**CkIIbeta – Casein kinase II subunit beta in Drosophila melanogaster**

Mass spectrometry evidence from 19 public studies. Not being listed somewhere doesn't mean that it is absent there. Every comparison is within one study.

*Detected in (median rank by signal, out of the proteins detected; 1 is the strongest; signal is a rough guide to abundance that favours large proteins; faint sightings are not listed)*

• head — rank 1000 of 4600 (4 studies, 470 to 1700)
• preblastoderm embryo extract — rank 740 of 2500 (1 study)
• testis — rank 1400 of 5700 (1 study)
• whole body — rank 1400 of 4900 (2 studies, 1300 to 1400)
• S2 cells (Drosophila melanogaster with Cricket paralysis virus) — rank 780 of 1400 (1 study)
• S2 cells — rank 810 of 1400 (1 study)
• prepupa — rank 2000 of 6900 (1 study)
• male accessory gland — rank 990 of 1600 (1 study)
• midgut — rank 1300 of 2400 (1 study)
• flight muscle — rank 1300 of 2200 (1 study)
• larva — rank 2000 of 5100 (2 studies, 1900 to 2200)
• S2R+ cells — rank 2000 of 4200 (1 study)

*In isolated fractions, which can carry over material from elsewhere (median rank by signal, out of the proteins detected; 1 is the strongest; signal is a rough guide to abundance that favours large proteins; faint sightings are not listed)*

• embryo, nucleus — rank 180 of 3600 (1 study)
• L2-4 cells, final pellet — rank 370 of 3300 (1 study)
• L2-4 cells, membranes — rank 730 of 3900 (1 study)
• S2 cells, lipid droplets — rank 790 of 4100 (1 study)
• L2-4 cells, cytoplasm — rank 730 of 3300 (1 study)
• L2-4 cells, chromatin — rank 790 of 3400 (1 study)
• L2-4 cells, soluble nuclear extract — rank 930 of 3800 (1 study)

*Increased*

• dissected guts of adult male Drosophila melanogaster; P. entomophila infection (6 h) vs uninfected: 1.6-fold (n=5)
• dissected guts of adult male Drosophila melanogaster; P. entomophila infection (16 h) vs uninfected: 2-fold (n=5)
• dissected guts of adult female Drosophila melanogaster; P. entomophila infection (16 h) vs uninfected: 2.7-fold (n=5)

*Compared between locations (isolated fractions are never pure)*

• Drosophila melanogaster; jump muscle vs flight muscle: 1.3-fold lower (n=2)